== PRXL2A, Macaca fascicularis brain cDNA clone: QorA-13308, similar to human hypothetical protein MGC4248 (MGC4248), mRNA, RefSeq: NM_032333.2, Macaca fascicularis ==

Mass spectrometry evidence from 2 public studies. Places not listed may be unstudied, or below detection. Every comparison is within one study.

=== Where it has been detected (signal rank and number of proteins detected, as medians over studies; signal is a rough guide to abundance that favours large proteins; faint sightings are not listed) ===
* spinal cord; #1300 of 5200 (1 study)
* cerebral cortex; #1400 of 5300 (1 study)

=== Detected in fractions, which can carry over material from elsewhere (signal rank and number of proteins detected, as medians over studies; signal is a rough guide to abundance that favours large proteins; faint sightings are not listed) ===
* cerebral cortex, synaptosomes; #870 of 7900 (1 study)